# Neurospora crassa B1O14.280 NADH-ubiquinone oxidoreductase 20.8 kDa subunit

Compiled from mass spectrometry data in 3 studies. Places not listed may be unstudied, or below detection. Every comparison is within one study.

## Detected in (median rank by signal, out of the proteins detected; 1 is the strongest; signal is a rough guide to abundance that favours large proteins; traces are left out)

  conidia: no. 440 of 3600 (1 study)
  mycelium: no. 460 of 3600 (1 study)
  cultured cells: no. 1100 of 3200 (2 studies, 820 to 1300)